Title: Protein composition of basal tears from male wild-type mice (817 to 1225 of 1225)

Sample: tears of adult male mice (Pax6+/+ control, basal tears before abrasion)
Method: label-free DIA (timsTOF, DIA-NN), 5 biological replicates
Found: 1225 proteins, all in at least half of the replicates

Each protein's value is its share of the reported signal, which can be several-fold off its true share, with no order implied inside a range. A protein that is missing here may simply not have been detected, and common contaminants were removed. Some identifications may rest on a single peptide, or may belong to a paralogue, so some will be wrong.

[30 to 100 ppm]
Acp5 (Tartrate-resistant acid phosphatase type 5) [Q05117]; Adsl (Adenylosuccinate lyase) [P54822]; Atp5me (ATP synthase F(0) complex subunit e, mitochondrial) [Q06185]; B4galt1 (Beta-1,4-galactosyltransferase 1) [P15535]; Cox5a (Cytochrome c oxidase subunit 5A, mitochondrial) [P12787]; Cse1l (Exportin-2) [Q9ERK4]; Csk (Tyrosine-protein kinase CSK) [P41241]; Dars1 (Aspartate--tRNA ligase, cytoplasmic) [Q922B2]; Ddx39b (Spliceosome RNA helicase Ddx39b) [Q9Z1N5]; Dnajb11 (DnaJ homolog subfamily B member 11) [Q99KV1]; Dsg3 (Desmoglein-3) [O35902]; Etfa (Electron transfer flavoprotein subunit alpha, mitochondrial) [Q99LC5]; Fau (Ubiquitin-like FUBI-ribosomal protein eS30 fusion protein) [P62862].
Golm1 (Golgi membrane protein 1) [Q91XA2]; H1-0 (Histone H1.0) [P10922]; H6pd (GDH/6PGL endoplasmic bifunctional protein) [Q8CFX1]; Hadha (Trifunctional enzyme subunit alpha, mitochondrial) [Q8BMS1]; Hadhb (Trifunctional enzyme subunit beta, mitochondrial) [Q99JY0]; Kars1 (Lysine--tRNA ligase) [Q99MN1]; Map2k1 (Dual specificity mitogen-activated protein kinase kinase 1) [P31938]; Mthfd1 (C-1-tetrahydrofolate synthase, cytoplasmic) [Q922D8]; Mucl2 (Mucin-like protein 2) [P02815]; P01806 (Ig heavy chain V region 441); Pabpc1 (Polyadenylate-binding protein 1) [P29341]; Pea15 (Astrocytic phosphoprotein PEA-15) [Q62048]; Pfdn2 (Prefoldin subunit 2) [O70591].
Pnp (Purine nucleoside phosphorylase) [P23492]; Ppp1r7 (Protein phosphatase 1 regulatory subunit 7) [Q3UM45]; Prkcsh (Glucosidase 2 subunit beta) [O08795]; Prps1 (Ribose-phosphate pyrophosphokinase 1) [Q9D7G0]; Psmc6 (26S proteasome regulatory subunit 10B) [P62334]; Psmd1 (26S proteasome non-ATPase regulatory subunit 1) [Q3TXS7]; Psmd2 (26S proteasome non-ATPase regulatory subunit 2) [Q8VDM4]; Psmd5 (26S proteasome non-ATPase regulatory subunit 5) [Q8BJY1]; Rab1b (Ras-related protein Rab-1B) [Q9D1G1]; Rpl11 (Large ribosomal subunit protein uL5) [Q9CXW4]; Rpl35a (Large ribosomal subunit protein eL33) [O55142]; Rps20 (Small ribosomal subunit protein uS10) [P60867]; Sarg (Specifically androgen-regulated gene protein) [Q8BI29].
Sfrp5 (Secreted frizzled-related protein 5) [Q9WU66]; Snx2 (Sorting nexin-2) [Q9CWK8]; Trex2 (Three prime repair exonuclease 2) [Q9R1A9]; Ube2k (Ubiquitin-conjugating enzyme E2 K) [P61087]; Vwa5a (von Willebrand factor A domain-containing protein 5A) [Q99KC8].

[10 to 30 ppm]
Aars1 (Alanine--tRNA ligase, cytoplasmic) [Q8BGQ7]; Abcf1 (ATP-binding cassette sub-family F member 1) [Q6P542]; Abhd14b (Putative protein-lysine deacylase ABHD14B) [Q8VCR7]; Acadl (Long-chain specific acyl-CoA dehydrogenase, mitochondrial) [P51174]; Aco1 (Cytoplasmic aconitate hydratase) [P28271]; Acsf2 (Medium-chain acyl-CoA ligase ACSF2, mitochondrial) [Q8VCW8]; Acsm1 (Acyl-coenzyme A synthetase ACSM1, mitochondrial) [Q91VA0]; Actr1b (Beta-centractin) [Q8R5C5]; Acyp1 (Acylphosphatase-1) [P56376]; Adrm1 (Proteasomal ubiquitin receptor ADRM1) [Q9JKV1]; Afdn (Afadin) [Q9QZQ1]; Alcam (CD166 antigen) [Q61490]; Aldh2 (Aldehyde dehydrogenase, mitochondrial) [P47738]; Aldh9a1 (4-trimethylaminobutyraldehyde dehydrogenase) [Q9JLJ2].
Alpl (Alkaline phosphatase, tissue-nonspecific isozyme) [P09242]; Aox4 (Aldehyde oxidase 4) [Q3TYQ9]; Ap1g1 (AP-1 complex subunit gamma-1) [P22892]; Ap2a2 (AP-2 complex subunit alpha-2) [P17427]; Ap2b1 (AP-2 complex subunit beta) [Q9DBG3]; Ap2m1 (AP-2 complex subunit mu) [P84091]; Ap2s1 (AP-2 complex subunit sigma) [P62743]; Apeh (Acylamino-acid-releasing enzyme) [Q8R146]; Apip (Methylthioribulose-1-phosphate dehydratase) [Q9WVQ5]; Aprt (Adenine phosphoribosyltransferase) [P08030]; Aqp3 (Aquaporin-3) [Q8R2N1]; Arf5 (ADP-ribosylation factor 5) [P84084]; Arfgef1 (Brefeldin A-inhibited guanine nucleotide-exchange protein 1) [G3X9K3]; Arhgap27 (Rho GTPase-activating protein 27) [A2AB59].
Arl1 (ADP-ribosylation factor-like protein 1) [P61211]; Arsb (Arylsulfatase B) [P50429]; Art4 (Ecto-ADP-ribosyltransferase 4) [Q9CRA0]; Asah2 (Neutral ceramidase) [Q9JHE3]; Asl (Argininosuccinate lyase) [Q91YI0]; Atg3 (Ubiquitin-like-conjugating enzyme ATG3) [Q9CPX6]; Atp5f1d (ATP synthase F(1) complex subunit delta, mitochondrial) [Q9D3D9]; Atp5mf (ATP synthase F(0) complex subunit f, mitochondrial) [P56135]; Atp5pb (ATP synthase peripheral stalk subunit b, mitochondrial) [Q9CQQ7]; Atp6v1h (V-type proton ATPase subunit H) [Q8BVE3]; Bcas1 (Breast carcinoma-amplified sequence 1 homolog) [Q80YN3]; Bcl2l13 (Bcl-2-like protein 13) [P59017]; Bpnt1 (3'(2'),5'-bisphosphate nucleotidase 1) [Q9Z0S1]; Btd (Biotinidase) [Q8CIF4].
C3 (Complement C3) [P01027]; Camk1d (Calcium/calmodulin-dependent protein kinase type 1D) [Q8BW96]; Cars1 (Cysteine--tRNA ligase, cytoplasmic) [Q9ER72]; Casp7 (Caspase-7) [P97864]; Casp8 (Caspase-8) [O89110]; Ccl28 (C-C motif chemokine 28) [Q9JIL2]; Cd2ap (CD2-associated protein) [Q9JLQ0]; Ceacam1 (Cell adhesion molecule CEACAM1) [P31809]; Ces2e (Pyrethroid hydrolase Ces2e) [Q8BK48]; Chit1 (Chitotriosidase-1) [Q9D7Q1]; Chmp4b (Charged multivesicular body protein 4b) [Q9D8B3]; Cldn4 (Claudin-4) [O35054]; Cldn7 (Claudin-7) [Q9Z261]; Clic5 (Chloride intracellular channel protein 5) [Q8BXK9].
Clint1 (Clathrin interactor 1) [Q99KN9]; Cmah (Cytidine monophosphate-N-acetylneuraminic acid hydroxylase) [Q61419]; Cope (Coatomer subunit epsilon) [O89079]; Cops2 (COP9 signalosome complex subunit 2) [P61202]; Cops4 (COP9 signalosome complex subunit 4) [O88544]; Coro7 (Coronin-7) [Q9D2V7]; Crip2 (Cysteine-rich protein 2) [Q9DCT8]; Crkl (Crk-like protein) [P47941]; Cyth3/Cyth2/Cyth1 (Cytohesin-3) [O08967]; Dctn3 (Dynactin subunit 3) [Q9Z0Y1]; Dctn4 (Dynactin subunit 4) [Q8CBY8]; Ddb1 (DNA damage-binding protein 1) [Q3U1J4]; Ddost (Dolichyl-diphosphooligosaccharide--protein glycosyltransferase 48 kDa subunit) [O54734]; Ddx5 (Probable ATP-dependent RNA helicase DDX5) [Q61656].
Dhx15 (ATP-dependent RNA helicase DHX15) [O35286]; Dnaja2 (DnaJ homolog subfamily A member 2) [Q9QYJ0]; Dnase2 (Deoxyribonuclease-2-alpha) [P56542]; Dnm1l (Dynamin-1-like protein) [Q8K1M6]; Dock1 (Dedicator of cytokinesis protein 1) [Q8BUR4]; Dync1li1 (Cytoplasmic dynein 1 light intermediate chain 1) [Q8R1Q8]; Ecm1 (Extracellular matrix protein 1) [Q61508]; Eif2s1 (Eukaryotic translation initiation factor 2 subunit 1) [Q6ZWX6]; Eif3a (Eukaryotic translation initiation factor 3 subunit A) [P23116]; Eif3b (Eukaryotic translation initiation factor 3 subunit B) [Q8JZQ9]; Eif3c (Eukaryotic translation initiation factor 3 subunit C) [Q8R1B4]; Eif3e (Eukaryotic translation initiation factor 3 subunit E) [P60229]; Eif3f (Eukaryotic translation initiation factor 3 subunit F) [Q9DCH4]; Eif3h (Eukaryotic translation initiation factor 3 subunit H) [Q91WK2].
Eif3k (Eukaryotic translation initiation factor 3 subunit K) [Q9DBZ5]; Eif3l (Eukaryotic translation initiation factor 3 subunit L) [Q8QZY1]; Eif3m (Eukaryotic translation initiation factor 3 subunit M) [Q99JX4]; Eif4g1 (Eukaryotic translation initiation factor 4 gamma 1) [Q6NZJ6]; Eif4g2 (Eukaryotic translation initiation factor 4 gamma 2) [Q62448]; Eif4h (Eukaryotic translation initiation factor 4H) [Q9WUK2]; Enoph1 (Enolase-phosphatase E1) [Q8BGB7]; Ephx2 (Bifunctional epoxide hydrolase 2) [P34914]; Epn3 (Epsin-3) [Q91W69]; Eprs1 (Bifunctional glutamate/proline--tRNA ligase) [Q8CGC7]; Ermp1 (Endoplasmic reticulum metallopeptidase 1) [Q3UVK0]; Erp29 (Endoplasmic reticulum resident protein 29) [P57759]; Esp1 (Exocrine gland-secreted peptide 1) [Q3LHH8]; Etfb (Electron transfer flavoprotein subunit beta) [Q9DCW4].
Fah (Fumarylacetoacetase) [P35505]; Flna (Filamin-A) [Q8BTM8]; Fut4 (Alpha-(1,3)-fucosyltransferase 4) [Q11127]; Fxyd3 (FXYD domain-containing ion transport regulator 3) [Q61835]; Gak (Cyclin-G-associated kinase) [Q99KY4]; Gbp2 (Guanylate-binding protein 2) [Q9Z0E6]; Gclm (Glutamate--cysteine ligase regulatory subunit) [O09172]; Gdf5 (Growth/differentiation factor 5) [P43027]; Gdpd3 (Lysophospholipase D GDPD3) [Q99LY2]; Get3 (ATPase GET3) [O54984]; Gfus (GDP-L-fucose synthase) [P23591]; Ggct (Gamma-glutamylcyclotransferase) [Q9D7X8]; Glud1 (Glutamate dehydrogenase 1, mitochondrial) [P26443]; Gmppb (Mannose-1-phosphate guanylyltransferase catalytic subunit beta) [Q8BTZ7].
Gnai3 (Guanine nucleotide-binding protein G(i) subunit alpha-3) [Q9DC51]; Gng12 (Guanine nucleotide-binding protein G(I)/G(S)/G(O) subunit gamma-12) [Q9DAS9]; Gns (N-acetylglucosamine-6-sulfatase) [Q8BFR4]; Gpd2 (Glycerol-3-phosphate dehydrogenase, mitochondrial) [Q64521]; Gprc5a (Retinoic acid-induced protein 3) [Q8BHL4]; Gps1 (COP9 signalosome complex subunit 1) [Q99LD4]; Gsr (Glutathione reductase, mitochondrial) [P47791]; Gstt2 (Glutathione S-transferase theta-2) [Q61133]; Gstz1 (Maleylacetoacetate isomerase) [Q9WVL0]; H2az1/H2az2 (Histone H2A.Z) [P0C0S6]; Hal (Histidine ammonia-lyase) [P35492]; Hnrnpab (Heterogeneous nuclear ribonucleoprotein A/B) [Q99020]; Hnrnpc (Heterogeneous nuclear ribonucleoproteins C1/C2) [Q9Z204]; Hnrnpm (Heterogeneous nuclear ribonucleoprotein M) [Q9D0E1].
Hprt1 (Hypoxanthine-guanine phosphoribosyltransferase) [P00493]; Hspa9 (Stress-70 protein, mitochondrial) [P38647]; Hspd1 (60 kDa heat shock protein, mitochondrial) [P63038]; Idh2 (Isocitrate dehydrogenase [NADP], mitochondrial) [P54071]; Ifi35 (Interferon-induced 35 kDa protein homolog) [Q9D8C4]; Ighv3-6 (Ig heavy chain V region 3-6) [P18531]; Il1rap (Interleukin-1 receptor accessory protein) [Q61730]; Il36g (Interleukin-36 gamma) [Q8R460]; Inpp1 (Inositol polyphosphate 1-phosphatase) [P49442]; Ipo5 (Importin-5) [Q8BKC5]; Isoc1 (Isochorismatase domain-containing protein 1) [Q91V64]; Ist1 (IST1 homolog) [Q9CX00]; Jmjd8 (JmjC domain-containing protein 8) [Q3TA59]; Kif21a (Kinesin-like protein KIF21A) [Q9QXL2].
Kpna3 (Importin subunit alpha-4) [O35344]; Krt18 (Keratin, type I cytoskeletal 18) [P05784]; Kyat1 (Kynurenine--oxoglutarate transaminase 1) [Q8BTY1]; Lad1 (Ladinin-1) [P57016]; Lamp1 (Lysosome-associated membrane glycoprotein 1) [P11438]; Lgalsl (Galectin-related protein) [Q8VED9]; Lpcat4 (Lysophospholipid acyltransferase LPCAT4) [Q6NVG1]; Lpin2 (Phosphatidate phosphatase LPIN2) [Q99PI5]; Lratd1 (Protein LRATD1) [Q9D650]; Lrrfip1 (Leucine-rich repeat flightless-interacting protein 1) [Q3UZ39]; Lsr (Lipolysis-stimulated lipoprotein receptor) [Q99KG5]; Lypd2 (Ly6/PLAUR domain-containing protein 2) [Q9DD23]; Lypla2 (Acyl-protein thioesterase 2) [Q9WTL7]; Lzic (Protein LZIC) [Q8K3C3].
Man2a2 (Alpha-mannosidase 2x) [Q8BRK9]; Manf (Mesencephalic astrocyte-derived neurotrophic factor) [Q9CXI5]; Mapk14 (Mitogen-activated protein kinase 14) [P47811]; Mat2a (S-adenosylmethionine synthase isoform type-2) [Q3THS6]; Mat2b (Methionine adenosyltransferase 2 subunit beta) [Q99LB6]; Mdp1 (Magnesium-dependent phosphatase 1) [Q9D967]; Mgst3 (Glutathione S-transferase 3, mitochondrial) [Q9CPU4]; Mia (Melanoma-derived growth regulatory protein) [Q61865]; Mindy3 (Ubiquitin carboxyl-terminal hydrolase MINDY-3) [Q9CV28]; Mob1b/Mob1a (MOB kinase activator 1B) [Q8BPB0]; Mpst (3-mercaptopyruvate sulfurtransferase) [Q99J99]; Mtpn (Myotrophin) [P62774]; Myo1c (Unconventional myosin-Ic) [Q9WTI7]; Naca (Nascent polypeptide-associated complex subunit alpha, muscle-specific form) [P70670].
Nap1l4 (Nucleosome assembly protein 1-like 4) [Q78ZA7]; Napa (Alpha-soluble NSF attachment protein) [Q9DB05]; Naxd (ATP-dependent (S)-NAD(P)H-hydrate dehydratase) [Q9CZ42]; Nckap1 (Nck-associated protein 1) [P28660]; Ndrg1 (Protein NDRG1) [Q62433]; Ndufa4 (Cytochrome c oxidase subunit NDUFA4) [Q62425]; Niban1 (Protein Niban 1) [Q3UW53]; Nid2 (Nidogen-2) [O88322]; Nit2 (Omega-amidase NIT2) [Q9JHW2]; Nlrp12 (NACHT, LRR and PYD domains-containing protein 12) [E9Q5R7]; Nmi (N-myc-interactor) [O35309]; Nqo2 (Ribosyldihydronicotinamide dehydrogenase [quinone]) [Q9JI75]; Nsdhl (Sterol-4-alpha-carboxylate 3-dehydrogenase, decarboxylating) [Q9R1J0]; Nsf (Vesicle-fusing ATPase) [P46460].
Nsfl1c (NSFL1 cofactor p47) [Q9CZ44]; Nt5c (5'(3')-deoxyribonucleotidase, cytosolic type) [Q9JM14]; Nudc (Nuclear migration protein nudC) [O35685]; Nudt4 (Diphosphoinositol polyphosphate phosphohydrolase 2) [Q8R2U6]; Oasl1 (2'-5'-oligoadenylate synthase-like protein 1) [Q8VI94]; Ola1 (Obg-like ATPase 1) [Q9CZ30]; Oxsr1 (Serine/threonine-protein kinase OSR1) [Q6P9R2]; P01674 (Ig kappa chain V-III region PC 2154); Parp9 (Protein mono-ADP-ribosyltransferase PARP9) [Q8CAS9]; Pc (Pyruvate carboxylase, mitochondrial) [Q05920]; Pcmt1 (Protein-L-isoaspartate(D-aspartate) O-methyltransferase) [P23506]; Pdha1 (Pyruvate dehydrogenase E1 component subunit alpha, somatic form, mitochondrial) [P35486]; Pdhb (Pyruvate dehydrogenase E1 component subunit beta, mitochondrial) [Q9D051]; Pdzk1ip1 (PDZK1-interacting protein 1) [Q9CQH0].
Pepd (Xaa-Pro dipeptidase) [Q11136]; Pfkfb2 (6-phosphofructo-2-kinase/fructose-2,6-bisphosphatase 2) [P70265]; Pfkl (ATP-dependent 6-phosphofructokinase, liver type) [P12382]; Pfkm (ATP-dependent 6-phosphofructokinase, muscle type) [P47857]; Pgm2 (Phosphopentomutase) [Q7TSV4]; Pgp (Glycerol-3-phosphate phosphatase) [Q8CHP8]; Pgrmc1 (Membrane-associated progesterone receptor component 1) [O55022]; Phb1 (Prohibitin 1) [P67778]; Phb2 (Prohibitin-2) [O35129]; Pitpnb (Phosphatidylinositol transfer protein beta isoform) [P53811]; Plin3 (Perilipin-3) [Q9DBG5]; Plp2 (Proteolipid protein 2) [Q9R1Q7]; Por (NADPH--cytochrome P450 reductase) [P37040]; Ppp1r12a (Protein phosphatase 1 regulatory subunit 12A) [Q9DBR7].
Ppp2r2a (Serine/threonine-protein phosphatase 2A 55 kDa regulatory subunit B alpha isoform) [Q6P1F6]; Ppp3ca (Protein phosphatase 3 catalytic subunit alpha) [P63328]; Prdx3 (Thioredoxin-dependent peroxide reductase, mitochondrial) [P20108]; Prkaca (cAMP-dependent protein kinase catalytic subunit alpha) [P05132]; Prkag1 (5'-AMP-activated protein kinase subunit gamma-1) [O54950]; Prkcd (Protein kinase C delta type) [P28867]; Prkci (Protein kinase C iota type) [Q62074]; Prmt1 (Protein arginine N-methyltransferase 1) [Q9JIF0]; Prune1 (Exopolyphosphatase PRUNE1) [Q8BIW1]; Psat1 (Phosphoserine aminotransferase) [Q99K85]; Psmb10 (Proteasome subunit beta type-10) [O35955]; Psmb9 (Proteasome subunit beta type-9) [P28076]; Psmd6 (26S proteasome non-ATPase regulatory subunit 6) [Q99JI4]; Ptbp1 (Polypyrimidine tract-binding protein 1) [P17225].
Ptbp3 (Polypyrimidine tract-binding protein 3) [Q8BHD7]; Ptgds (Prostaglandin-H2 D-isomerase) [O09114]; Ptpn6 (Tyrosine-protein phosphatase non-receptor type 6) [P29351]; Pxylp1 (2-phosphoxylose phosphatase 1) [Q8BHA9]; Pycr3 (Pyrroline-5-carboxylate reductase 3) [Q9DCC4]; Q91V76 (Ester hydrolase C11orf54 homolog); Qdpr (Dihydropteridine reductase) [Q8BVI4]; QNG1 (Queuosine 5'-phosphate N-glycosylase/hydrolase) [G3X8U3]; Qsox2 (Sulfhydryl oxidase 2) [Q3TMX7]; Rab27a (Ras-related protein Rab-27A) [Q9ERI2]; Rars1 (Arginine--tRNA ligase, cytoplasmic) [Q9D0I9]; Rcn1 (Reticulocalbin-1) [Q05186]; Rdx (Radixin) [P26043]; Rigi (Antiviral innate immune response receptor RIG-I) [Q6Q899].
Rnf213 (E3 ubiquitin-protein ligase RNF213) [E9Q555]; Rpl10 (Large ribosomal subunit protein uL16) [Q6ZWV3]; Rpl23 (Large ribosomal subunit protein uL14) [P62830]; Rpl28 (Large ribosomal subunit protein eL28) [P41105]; Rpl29 (Large ribosomal subunit protein eL29) [P47915]; Rpl3 (Large ribosomal subunit protein uL3) [P27659]; Rpl32 (Large ribosomal subunit protein eL32) [P62911]; Rpl36 (Large ribosomal subunit protein eL36) [P47964]; Rpl5 (Large ribosomal subunit protein uL18) [P47962]; Rpn2 (Dolichyl-diphosphooligosaccharide--protein glycosyltransferase subunit 2) [Q9DBG6]; Rps17 (Small ribosomal subunit protein eS17) [P63276]; Rps21 (Small ribosomal subunit protein eS21) [Q9CQR2]; Rps23 (Small ribosomal subunit protein uS12) [P62267]; Rps24 (Small ribosomal subunit protein eS24) [P62849].
Rps26 (Small ribosomal subunit protein eS26) [P62855]; Rps5 (Small ribosomal subunit protein uS7) [P97461]; Rtn3 (Reticulon-3) [Q9ES97]; Ruvbl1 (RuvB-like 1) [P60122]; Ruvbl2 (RuvB-like 2) [Q9WTM5]; Samd9l (Sterile alpha motif domain-containing protein 9-like) [Q69Z37]; Sdc4 (Syndecan-4) [O35988]; Sema3c (Semaphorin-3C) [Q62181]; Sertad2 (SERTA domain-containing protein 2) [Q9JJG5]; Slc25a24 (Mitochondrial adenyl nucleotide antiporter SLC25A24) [Q8BMD8]; Slc28a3 (Solute carrier family 28 member 3) [Q9ERH8]; Snrpd3 (Small nuclear ribonucleoprotein Sm D3) [P62320]; Snrpe (Small nuclear ribonucleoprotein E) [P62305]; Snx1 (Sorting nexin-1) [Q9WV80].
Spr (Sepiapterin reductase) [Q64105]; Sptbn1 (Spectrin beta chain, non-erythrocytic 1) [Q62261]; Src (Proto-oncogene tyrosine-protein kinase Src) [P05480]; Srm (Spermidine synthase) [Q64674]; Srsf7 (Serine/arginine-rich splicing factor 7) [Q8BL97]; Ssr4 (Translocon-associated protein subunit delta) [Q62186]; Stfa3 (Stefin-3) [P35173]; Stk24 (Serine/threonine-protein kinase 24) [Q99KH8]; Strn (Striatin) [O55106]; Strn3 (Striatin-3) [Q9ERG2]; Stx7 (Syntaxin-7) [O70439]; Syngr2 (Synaptogyrin-2) [O55101]; Taok3 (Serine/threonine-protein kinase TAO3) [Q8BYC6]; Tardbp (TAR DNA-binding protein 43) [Q921F2].
Tbcb (Tubulin-folding cofactor B) [Q9D1E6]; Thop1 (Thimet oligopeptidase) [Q8C1A5]; Tjp3 (Tight junction protein ZO-3) [Q9QXY1]; Tmed10 (Transmembrane emp24 domain-containing protein 10) [Q9D1D4]; Tmprss11b (Transmembrane protease serine 11B-like protein) [Q14C59]; Tnpo1 (Transportin-1) [Q8BFY9]; Tpd52l2 (Tumor protein D54) [Q9CYZ2]; Tpm4 (Tropomyosin alpha-4 chain) [Q6IRU2]; Treh (Trehalase) [Q9JLT2]; Trim16 (Tripartite motif-containing protein 16) [Q99PP9]; Trim25 (E3 ubiquitin/ISG15 ligase TRIM25) [Q61510]; Trip10 (Cdc42-interacting protein 4) [Q8CJ53]; Tsg101 (Tumor susceptibility gene 101 protein) [Q61187]; Ttc38 (Tetratricopeptide repeat protein 38) [A3KMP2].
Ttr (Transthyretin) [P07309]; Tubb2a (Tubulin beta-2A chain) [Q7TMM9]; Tubb6 (Tubulin beta-6 chain) [Q922F4]; Tufm (Elongation factor Tu, mitochondrial) [Q8BFR5]; Twf1 (Twinfilin-1) [Q91YR1]; Txnl1 (Thioredoxin-like protein 1) [Q8CDN6]; Txnrd1 (Thioredoxin reductase 1, cytoplasmic) [Q9JMH6]; Uba6 (Ubiquitin-like modifier-activating enzyme 6) [Q8C7R4]; Uba7 (Ubiquitin-like modifier-activating enzyme 7) [Q9DBK7]; Ube2h (Ubiquitin-conjugating enzyme E2 H) [P62257]; Ube2i (SUMO-conjugating enzyme UBC9) [P63280]; Ube2m (NEDD8-conjugating enzyme Ubc12) [P61082]; Ubfd1 (Ubiquitin domain-containing protein UBFD1) [Q78JW9]; Uchl3 (Ubiquitin carboxyl-terminal hydrolase isozyme L3) [Q9JKB1].
Ugdh (UDP-glucose 6-dehydrogenase) [O70475]; Usp14 (Ubiquitin carboxyl-terminal hydrolase 14) [Q9JMA1]; Usp4 (Ubiquitin carboxyl-terminal hydrolase 4) [P35123]; Vamp3 (Vesicle-associated membrane protein 3) [P63024]; Vars1 (Valine--tRNA ligase) [Q9Z1Q9]; Vps26a (Vacuolar protein sorting-associated protein 26A) [P40336]; Vps36 (Vacuolar protein-sorting-associated protein 36) [Q91XD6]; Vps4b (Vacuolar protein sorting-associated protein 4B) [P46467]; Wasf2 (Actin-binding protein WASF2) [Q8BH43]; Wfs1 (Wolframin) [P56695]; Xpnpep1 (Xaa-Pro aminopeptidase 1) [Q6P1B1]; Ykt6 (Synaptobrevin homolog YKT6) [Q9CQW1].

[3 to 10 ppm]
Aamdc (Mth938 domain-containing protein) [Q8R0P4]; Acap2 (Arf-GAP with coiled-coil, ANK repeat and PH domain-containing protein 2) [Q6ZQK5]; Akr7a2 (Aflatoxin B1 aldehyde reductase member 2) [Q8CG76]; Arfip1 (Arfaptin-1) [G5E8V9]; Cad (Multifunctional protein CAD) [B2RQC6]; Cd44 (CD44 antigen) [P15379]; Cops5 (COP9 signalosome complex subunit 5) [O35864]; Csnk1d/Csnk1e (Casein kinase I isoform delta) [Q9DC28]; Ctbs (Di-N-acetylchitobiase) [Q8R242]; Cycs (Cytochrome c, somatic) [P62897]; Egfr (Epidermal growth factor receptor) [Q01279]; Eloc (Elongin-C) [P83940]; Engase (Cytosolic endo-beta-N-acetylglucosaminidase) [Q8BX80]; Erap1 (Endoplasmic reticulum aminopeptidase 1) [Q9EQH2]; Erlin1 (Erlin-1) [Q91X78]; Hnrnph1 (Heterogeneous nuclear ribonucleoprotein H) [O35737]; Il1rn (Interleukin-1 receptor antagonist protein) [P25085]; Irf6 (Interferon regulatory factor 6) [P97431]; Mindy1 (Ubiquitin carboxyl-terminal hydrolase MINDY-1) [Q76LS9]; Mpdu1 (Mannose-P-dolichol utilization defect 1 protein) [Q9R0Q9]; Mvk (Mevalonate kinase) [Q9R008]; Nebl (LIM zinc-binding domain-containing Nebulette) [Q9DC07]; Npl (N-acetylneuraminate lyase) [Q9DCJ9]; Nrdc (Nardilysin) [Q8BHG1]; P04945 (Ig kappa chain V-VI region NQ2-6.1); Pcyox1 (Prenylcysteine oxidase 1) [Q9CQF9]; Plac8 (Placenta-specific gene 8 protein) [Q9JI48]; Pmvk (Phosphomevalonate kinase) [Q9D1G2].
Ppp1r13l (RelA-associated inhibitor) [Q5I1X5]; Rab8a (Ras-related protein Rab-8A) [P55258]; Rhog (Rho-related GTP-binding protein RhoG) [P84096]; Rrbp1 (Ribosome-binding protein 1) [Q99PL5]; Rtcb (RNA-splicing ligase RtcB homolog) [Q99LF4]; Scfd1 (Sec1 family domain-containing protein 1) [Q8BRF7]; Septin8 (Septin-8) [Q8CHH9]; Serpina3n (Serine protease inhibitor A3N) [Q91WP6]; Slc44a4 (Choline transporter-like protein 4) [Q91VA1]; Snx6 (Sorting nexin-6) [Q6P8X1]; Sord (Sorbitol dehydrogenase) [Q64442]; Stam2 (Signal transducing adapter molecule 2) [O88811]; Stim1 (Stromal interaction molecule 1) [P70302]; Ttll12 (Tubulin--tyrosine ligase-like protein 12) [Q3UDE2]; Ufc1 (Ubiquitin-fold modifier-conjugating enzyme 1) [Q9CR09]; Uqcrc2 (Cytochrome b-c1 complex subunit 2, mitochondrial) [Q9DB77]; Ybx1 (Y-box-binding protein 1) [P62960].